## Proteome of control mouse embryos at the 8-cell stage (1 to 300 of 1200)

Control mouse embryos at the 8-cell stage were stripped of their zona pellucida with acidic Tyrode's solution, pooled and analysed by label-free mass spectrometry. They were the wild-type reference in a study of embryos lacking Wdr74, a factor involved in building ribosomes.

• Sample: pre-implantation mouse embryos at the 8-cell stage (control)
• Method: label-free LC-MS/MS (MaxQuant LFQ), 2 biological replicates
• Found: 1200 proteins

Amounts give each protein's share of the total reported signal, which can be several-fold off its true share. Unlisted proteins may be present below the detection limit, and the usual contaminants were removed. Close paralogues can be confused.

Padi6 (Inactive protein-arginine deiminase type-6): 16%; Ldhb (L-lactate dehydrogenase B chain): 16%; Nlrp14 (NACHT, LRR and PYD domains-containing protein 14): 4.1%; Nlrp5 (NACHT, LRR and PYD domains-containing protein 5): 3.3%; Uchl1 (Ubiquitin carboxyl-terminal hydrolase isozyme L1): 3%; Tle6 (Transducin-like enhancer protein 6): 2.9%; Khdc3 (KH domain-containing protein 3): 2.4%; Hspa8 (Heat shock cognate 71 kDa protein): 2.2%; Uhrf1 (E3 ubiquitin-protein ligase UHRF1): 2.2%; Tuba1c/Tuba1a/Tuba8 (Tubulin alpha-1C chain): 2%; Actg1 (Actin, cytoplasmic 2): 1.9%; Pla2g4c (Cytosolic phospholipase A2 gamma): 1.3%; Pkm (Pyruvate kinase PKM): 1.1%; Nlrp4f (NACHT, LRR and PYD domains-containing protein 4F): 1.1%; Hsp90aa1 (Heat shock protein HSP 90-alpha): 1%; Hsp90b1 (Endoplasmin): 1%; Eef1a1 (Elongation factor 1-alpha 1): 0.95%; G6pdx (Glucose-6-phosphate 1-dehydrogenase X): 0.9%; Tubb4b (Tubulin beta-4B chain): 0.83%; Ywhaz (14-3-3 protein zeta/delta): 0.75%; Pecr (Peroxisomal trans-2-enoyl-CoA reductase): 0.75%; Rdx (Radixin): 0.72%; Rps27a/Uba52/Ubb/… (Ubiquitin-ribosomal protein eS31 fusion protein): 0.72%.
Akr1b1 (Aldo-keto reductase family 1 member B1): 0.7%; Prdx1 (Peroxiredoxin-1): 0.69%; Zbed3 (Zinc finger BED domain-containing protein 3): 0.64%; Bpgm (Bisphosphoglycerate mutase): 0.6%; Cltc (Clathrin heavy chain 1): 0.6%; Ooep (Oocyte-expressed protein homolog): 0.58%; Dnmt1 (DNA (cytosine-5)-methyltransferase 1): 0.56%; Hspa5 (Endoplasmic reticulum chaperone BiP): 0.55%; Npm2 (Nucleoplasmin-2): 0.48%; Ddb1 (DNA damage-binding protein 1): 0.48%; Gapdh (Glyceraldehyde-3-phosphate dehydrogenase): 0.45%; Cul1 (Cullin-1): 0.44%; Ywhag (14-3-3 protein gamma): 0.4%; Hspd1 (60 kDa heat shock protein, mitochondrial): 0.37%; Skp1 (S-phase kinase-associated protein 1): 0.34%; Nlrp9b (NACHT, LRR and PYD domains-containing protein 9B): 0.34%; Uba1 (Ubiquitin-like modifier-activating enzyme 1): 0.31%; Anxa7 (Annexin A7): 0.31%; Oas1c (Inactive 2'-5' oligoadenylate synthetase 1C): 0.31%; Aldh9a1 (4-trimethylaminobutyraldehyde dehydrogenase): 0.3%; Nudt5 (ADP-sugar pyrophosphatase): 0.29%; Prdx2 (Peroxiredoxin-2): 0.29%; Pdia3 (Protein disulfide-isomerase A3): 0.28%.
Aldh7a1 (Alpha-aminoadipic semialdehyde dehydrogenase): 0.28%; Mvp (Major vault protein): 0.28%; Eef2 (Elongation factor 2): 0.27%; Gyg1 (Glycogenin-1): 0.27%; Spin1 (Spindlin-1): 0.26%; Sod1 (Superoxide dismutase [Cu-Zn]): 0.26%; Gdi2 (Rab GDP dissociation inhibitor beta): 0.25%; Atp5f1a (ATP synthase F(1) complex subunit alpha, mitochondrial): 0.24%; Stip1 (Stress-induced-phosphoprotein 1): 0.24%; Nlrp4a (NACHT, LRR and PYD domains-containing protein 4A): 0.23%; Hsph1 (Heat shock protein 105 kDa): 0.22%; Ckb (Creatine kinase B-type): 0.22%; Plaa (Phospholipase A-2-activating protein): 0.22%; Paox (Peroxisomal N(1)-acetyl-spermine/spermidine oxidase): 0.22%; Cand1 (Cullin-associated NEDD8-dissociated protein 1): 0.21%; Ube2d3 (Ubiquitin-conjugating enzyme E2 D3): 0.2%; Prdx4 (Peroxiredoxin-4): 0.2%; Vcp (Transitional endoplasmic reticulum ATPase): 0.2%; Mtmr14 (Phosphatidylinositol-3,5-bisphosphate 3-phosphatase MTMR14): 0.2%; Aldoa (Fructose-bisphosphate aldolase A): 0.19%; Cryl1 (Lambda-crystallin homolog): 0.19%; Akr1a1 (Aldo-keto reductase family 1 member A1): 0.19%; Myh9 (Myosin-9): 0.19%.
Nsf (Vesicle-fusing ATPase): 0.18%; Cfl1 (Cofilin-1): 0.18%; Pdcd6ip (Programmed cell death 6-interacting protein): 0.17%; Ywhae (14-3-3 protein epsilon): 0.17%; Ywhaq (14-3-3 protein theta): 0.17%; Hsp90ab1 (Heat shock protein HSP 90-beta): 0.17%; Atp5f1b (ATP synthase F(1) complex catalytic subunit beta, mitochondrial): 0.16%; Mdh2 (Malate dehydrogenase, mitochondrial): 0.16%; Aldh2 (Aldehyde dehydrogenase, mitochondrial): 0.16%; Eif4a1 (Eukaryotic initiation factor 4A-I): 0.15%; Tubb2b (Tubulin beta-2B chain): 0.15%; Rufy1 (RUN and FYVE domain-containing protein 1): 0.15%; Hspa4 (Heat shock 70 kDa protein 4): 0.15%; Pebp1 (Phosphatidylethanolamine-binding protein 1): 0.15%; Lcp1 (Plastin-2): 0.14%; Ecpas (Proteasome adapter and scaffold protein ECM29): 0.14%; Hspa9 (Stress-70 protein, mitochondrial): 0.14%; Eno1 (Alpha-enolase): 0.14%; Nlrp4b (NACHT, LRR and PYD domains-containing protein 4B): 0.13%; Dld (Dihydrolipoyl dehydrogenase, mitochondrial): 0.12%; Gdpd1 (Lysophospholipase D GDPD1): 0.12%; Cct8 (T-complex protein 1 subunit theta): 0.12%; Actn4 (Alpha-actinin-4): 0.12%.
Eea1 (Early endosome antigen 1): 0.12%; Ran (GTP-binding nuclear protein Ran): 0.11%; Ppia (Peptidyl-prolyl cis-trans isomerase A): 0.11%; Calr (Calreticulin): 0.11%; Zp1 (Zona pellucida sperm-binding protein 1): 0.11%; Tubb2a (Tubulin beta-2A chain): 0.11%; Rab14 (Ras-related protein Rab-14): 0.11%; Apeh (Acylamino-acid-releasing enzyme): 0.11%; Kpnb1 (Importin subunit beta-1): 0.11%; Impdh2 (Inosine-5'-monophosphate dehydrogenase 2): 0.1%; Immt (MICOS complex subunit Mic60): 0.099%; St13 (Hsc70-interacting protein): 0.097%; Flnb (Filamin-B): 0.097%; Nap1l4 (Nucleosome assembly protein 1-like 4): 0.095%; Eef1g (Elongation factor 1-gamma): 0.094%; Adss2 (Adenylosuccinate synthetase isozyme 2): 0.093%; Ddx19a (ATP-dependent RNA helicase DDX19A): 0.092%; Tkt (Transketolase): 0.092%; Ezhip (EZH inhibitory protein): 0.091%; Ogdh (2-oxoglutarate dehydrogenase complex component E1): 0.088%; Oas1d (Inactive 2'-5'-oligoadenylate synthase 1D): 0.088%; Aco1 (Cytoplasmic aconitate hydratase): 0.088%; Acat1 (Acetyl-CoA acetyltransferase, mitochondrial): 0.088%.
Thop1 (Thimet oligopeptidase): 0.087%; Gstm5 (Glutathione S-transferase Mu 5): 0.087%; Ggct (Gamma-glutamylcyclotransferase): 0.086%; Aass (Alpha-aminoadipic semialdehyde synthase, mitochondrial): 0.085%; Cct2 (T-complex protein 1 subunit beta): 0.083%; Kpna2 (Importin subunit alpha-1): 0.083%; Gda (Guanine deaminase): 0.081%; Wdr1 (WD repeat-containing protein 1): 0.081%; Tcp1 (T-complex protein 1 subunit alpha): 0.08%; Kbtbd8 (Kelch repeat and BTB domain-containing protein 8): 0.079%; Cct3 (T-complex protein 1 subunit gamma): 0.078%; Tbc1d15 (TBC1 domain family member 15): 0.077%; P4hb (Protein disulfide-isomerase): 0.073%; Gmds (GDP-mannose 4,6 dehydratase): 0.072%; Acox3 (Peroxisomal acyl-coenzyme A oxidase 3): 0.071%; Cct4 (T-complex protein 1 subunit delta): 0.071%; Bcl2l10 (Bcl-2-like protein 10): 0.07%; Gpi (Glucose-6-phosphate isomerase): 0.068%; Cct6a (T-complex protein 1 subunit zeta): 0.067%; Ldhc (L-lactate dehydrogenase C chain): 0.065%; Prdx5 (Peroxiredoxin-5, mitochondrial): 0.064%; Hspe1 (10 kDa heat shock protein, mitochondrial): 0.063%; Cct5 (T-complex protein 1 subunit epsilon): 0.062%.
Mthfd1 (C-1-tetrahydrofolate synthase, cytoplasmic): 0.061%; Anxa6 (Annexin A6): 0.061%; Otub1 (Ubiquitin thioesterase OTUB1): 0.059%; Pgk1 (Phosphoglycerate kinase 1): 0.059%; Copb1 (Coatomer subunit beta): 0.057%; Gps1 (COP9 signalosome complex subunit 1): 0.057%; Psmd5 (26S proteasome non-ATPase regulatory subunit 5): 0.057%; Sugt1 (Protein SGT1 homolog): 0.057%; Pdia6 (Protein disulfide-isomerase A6): 0.057%; Sfn (14-3-3 protein sigma): 0.055%; Vdac3 (Non-selective voltage-gated ion channel VDAC3): 0.054%; Rars1 (Arginine--tRNA ligase, cytoplasmic): 0.053%; Usp9x (Ubiquitin carboxyl-terminal hydrolase 9X): 0.053%; Pgs1 (CDP-diacylglycerol--glycerol-3-phosphate 3-phosphatidyltransferase, mitochondrial): 0.051%; Copb2 (Coatomer subunit beta'): 0.05%; Dync1h1 (Cytoplasmic dynein 1 heavy chain 1): 0.049%; Myh11 (Myosin-11): 0.049%; Ipo5 (Importin-5): 0.049%; Nudc (Nuclear migration protein nudC): 0.049%; Cct7 (T-complex protein 1 subunit eta): 0.049%; Ywhab (14-3-3 protein beta/alpha): 0.046%; Gsta4 (Glutathione S-transferase A4): 0.046%; Lonp1 (Lon protease homolog, mitochondrial): 0.046%.
Mdh1 (Malate dehydrogenase, cytoplasmic): 0.045%; Tomm34 (Mitochondrial import receptor subunit TOM34): 0.044%; Rab6a (Ras-related protein Rab-6A): 0.044%; Copa (Coatomer subunit alpha): 0.044%; Ctps1 (CTP synthase 1): 0.044%; Nsfl1c (NSFL1 cofactor p47): 0.043%; Eef1d (Elongation factor 1-delta): 0.043%; Cops4 (COP9 signalosome complex subunit 4): 0.043%; Isyna1 (Inositol-3-phosphate synthase 1): 0.042%; Dnm1l (Dynamin-1-like protein): 0.042%; Pfn1 (Profilin-1): 0.041%; Pls1 (Plastin-1): 0.041%; Rab11b/Rab11a (Ras-related protein Rab-11B): 0.041%; Phb2 (Prohibitin-2): 0.041%; Fbxw15 (F-box/WD repeat-containing protein 15): 0.04%; Tubb5 (Tubulin beta-5 chain): 0.04%; Aifm1 (Apoptosis-inducing factor 1, mitochondrial): 0.039%; Arhgdia (Rho GDP-dissociation inhibitor 1): 0.039%; Arg2 (Arginase-2, mitochondrial): 0.038%; Ap1b1 (AP-1 complex subunit beta-1): 0.038%; Idh3a (Isocitrate dehydrogenase [NAD] subunit alpha, mitochondrial): 0.037%; Cul4b (Cullin-4B): 0.037%; Pafah1b1 (Platelet-activating factor acetylhydrolase IB subunit beta): 0.037%.
Txnrd1 (Thioredoxin reductase 1, cytoplasmic): 0.037%; Marchf5 (E3 ubiquitin-protein ligase MARCHF5): 0.036%; Rab1b (Ras-related protein Rab-1B): 0.036%; Akr1b8/Akr1b7 (Aldose reductase-related protein 2): 0.036%; Dnaja2 (DnaJ homolog subfamily A member 2): 0.035%; Pabpc1 (Polyadenylate-binding protein 1): 0.035%; Nasp (Nuclear autoantigenic sperm protein): 0.034%; Uba6 (Ubiquitin-like modifier-activating enzyme 6): 0.034%; Atp6v1a (V-type proton ATPase catalytic subunit A): 0.033%; Tubb6 (Tubulin beta-6 chain): 0.033%; Nlrp9a (NACHT, LRR and PYD domains-containing protein 9A): 0.033%; Lrrc47 (Leucine-rich repeat-containing protein 47): 0.033%; Nipsnap2 (Protein NipSnap homolog 2): 0.032%; Phb1 (Prohibitin 1): 0.032%; Pdcd5 (Programmed cell death protein 5): 0.032%; Ube2k (Ubiquitin-conjugating enzyme E2 K): 0.032%; Afg3l2 (Mitochondrial inner membrane m-AAA protease component AFG3L2): 0.032%; Tuba3a (Tubulin alpha-3 chain): 0.031%; Miox (Inositol oxygenase): 0.031%; Rgn (Regucalcin): 0.031%; Cs (Citrate synthase, mitochondrial): 0.031%; Fkbp4 (Peptidyl-prolyl cis-trans isomerase FKBP4): 0.03%; Hsd17b4 (Peroxisomal multifunctional enzyme type 2): 0.03%.
Ada (Adenosine deaminase): 0.03%; Dnaja4 (DnaJ homolog subfamily A member 4): 0.03%; Crym (Ketimine reductase mu-crystallin): 0.03%; Eprs1 (Bifunctional glutamate/proline--tRNA ligase): 0.029%; Dstn (Destrin): 0.029%; Park7 (Parkinson disease protein 7 homolog): 0.028%; Fabp5 (Fatty acid-binding protein 5): 0.028%; Tacc3 (Transforming acidic coiled-coil-containing protein 3): 0.028%; Tuba4a (Tubulin alpha-4A chain): 0.028%; Uso1 (General vesicular transport factor p115): 0.028%; Dnaja1 (DnaJ homolog subfamily A member 1): 0.027%; Atp2a2 (Sarcoplasmic/endoplasmic reticulum calcium ATPase 2): 0.027%; Pcna (Proliferating cell nuclear antigen): 0.027%; Hspa4l (Heat shock 70 kDa protein 4L): 0.027%; Bub1b (Mitotic checkpoint serine/threonine-protein kinase BUB1 beta): 0.027%; Ncl (Nucleolin): 0.026%; Pitrm1 (Presequence protease, mitochondrial): 0.026%; Pdia4 (Protein disulfide-isomerase A4): 0.026%; Pacsin2 (Protein kinase C and casein kinase substrate in neurons protein 2): 0.026%; Uqcrc2 (Cytochrome b-c1 complex subunit 2, mitochondrial): 0.026%; Daglb (Diacylglycerol lipase-beta): 0.026%; Eloc (Elongin-C): 0.025%; Cdk1 (Cyclin-dependent kinase 1): 0.025%.
Adk (Adenosine kinase): 0.025%; Ywhah (14-3-3 protein eta): 0.025%; Rhpn2 (Rhophilin-2): 0.025%; Map4 (Microtubule-associated protein 4): 0.025%; Akr7a2 (Aflatoxin B1 aldehyde reductase member 2): 0.024%; Sypl1 (Synaptophysin-like protein 1): 0.024%; Rpsa (Small ribosomal subunit protein uS2): 0.024%; Pa2g4 (Proliferation-associated protein 2G4): 0.024%; Alpg (Alkaline phosphatase, germ cell type): 0.024%; Canx (Calnexin): 0.024%; Rab2a/Rab2b (Ras-related protein Rab-2A): 0.024%; Cops7a (COP9 signalosome complex subunit 7a): 0.023%; Cfl2 (Cofilin-2): 0.023%; Dcun1d1 (DCN1-like protein 1): 0.023%; Cpt2 (Carnitine O-palmitoyltransferase 2, mitochondrial): 0.023%; Cse1l (Exportin-2): 0.023%; Arcn1 (Coatomer subunit delta): 0.023%; Fh (Fumarate hydratase, mitochondrial): 0.023%; Naca (Nascent polypeptide-associated complex subunit alpha): 0.023%; Arf5 (ADP-ribosylation factor 5): 0.023%; Tpi1 (Triosephosphate isomerase): 0.023%; Coro1c (Coronin-1C): 0.023%; Akap12 (A-kinase anchor protein 12): 0.023%.
Tmem14c (Transmembrane protein 14C): 0.023%; Elob (Elongin-B): 0.023%; Ak4 (Adenylate kinase 4, mitochondrial): 0.023%; Myl6 (Myosin light polypeptide 6): 0.023%; Gbe1 (1,4-alpha-glucan-branching enzyme): 0.022%; Vdac2 (Non-selective voltage-gated ion channel VDAC2): 0.022%; Atp6v1b2 (V-type proton ATPase subunit B, brain isoform): 0.022%; Ube2g1 (Ubiquitin-conjugating enzyme E2 G1): 0.021%; Rab7a (Ras-related protein Rab-7a): 0.021%; Aldh4a1 (Delta-1-pyrroline-5-carboxylate dehydrogenase, mitochondrial): 0.021%; Rack1 (Small ribosomal subunit protein RACK1): 0.021%; Psmd9 (26S proteasome non-ATPase regulatory subunit 9): 0.021%; Gars1 (Glycine--tRNA ligase): 0.021%; Mecr (Enoyl-[acyl-carrier-protein] reductase, mitochondrial): 0.021%; Galm (Galactose mutarotase): 0.021%; Atg16l1 (Autophagy-related protein 16-1): 0.021%; Pcbp1 (Poly(rC)-binding protein 1): 0.02%; Hadha (Trifunctional enzyme subunit alpha, mitochondrial): 0.02%; Pc (Pyruvate carboxylase, mitochondrial): 0.02%; Ahcy (Adenosylhomocysteinase): 0.02%; Usp5 (Ubiquitin carboxyl-terminal hydrolase 5): 0.02%; Eif2s3x/Eif2s3y (Eukaryotic translation initiation factor 2 subunit 3, X-linked): 0.02%; Ccdc6 (Coiled-coil domain-containing protein 6): 0.02%.
Uqcrc1 (Cytochrome b-c1 complex subunit 1, mitochondrial): 0.02%; Slc25a5 (ADP/ATP translocase 2): 0.02%; Dlat (Dihydrolipoyllysine-residue acetyltransferase component of pyruvate dehydrogenase complex, mitochondrial): 0.02%; Nexn (Nexilin): 0.019%; Acsl1 (Long-chain-fatty-acid--CoA ligase 1): 0.019%; Rab3gap2 (Rab3 GTPase-activating protein non-catalytic subunit): 0.019%; Dlst (Dihydrolipoyllysine-residue succinyltransferase component of 2-oxoglutarate dehydrogenase complex, mitochondrial): 0.019%; Rad23b (UV excision repair protein RAD23 homolog B): 0.019%; Cox4i1 (Cytochrome c oxidase subunit 4 isoform 1, mitochondrial): 0.019%; Rnf114 (E3 ubiquitin-protein ligase RNF114): 0.019%; Psmd2 (26S proteasome non-ATPase regulatory subunit 2): 0.019%; Cops3 (COP9 signalosome complex subunit 3): 0.019%; Oog1 (Oogenesin-1): 0.019%; Tpt1 (Translationally-controlled tumor protein): 0.018%; Upp1 (Uridine phosphorylase 1): 0.018%; Ahsa1 (Activator of 90 kDa heat shock protein ATPase homolog 1): 0.018%; H3c2/H3c1/H3-3a/… (Histone H3.2): 0.018%; Xpo1 (Exportin-1): 0.018%; Dnajc7 (DnaJ homolog subfamily C member 7): 0.018%; Tpp2 (Tripeptidyl-peptidase 2): 0.018%; Glrx (Glutaredoxin-1): 0.017%; Cycs (Cytochrome c, somatic): 0.017%; Fahd2a (Oxaloacetate tautomerase Fahd2a, mitochondrial): 0.017%.
Ppp2r1a (Serine/threonine-protein phosphatase 2A 65 kDa regulatory subunit A alpha isoform): 0.017%.

At the 8-cell stage the protein content is still largely inherited from the oocyte. Subcortical maternal complex members (Padi6, Nlrp5, Tle6, Khdc3) and Ldhb lead the list, followed by chaperones, cytoskeletal proteins and glycolytic enzymes.